Oryza sativa Plant intracellular Ras-group-related LRR protein 3 (IRL3)

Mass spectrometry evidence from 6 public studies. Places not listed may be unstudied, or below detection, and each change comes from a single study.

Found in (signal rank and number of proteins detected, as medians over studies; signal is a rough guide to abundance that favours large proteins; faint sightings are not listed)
- anther: no. 990 of 1700 (1 study)
- seed: no. 1900 of 6000 (1 study)
- leaf: no. 2400 of 6800 (4 studies, 1500 to 3800)
- shoot (Oryza sativa with Rhizoctonia solani): no. 2900 of 4300 (1 study)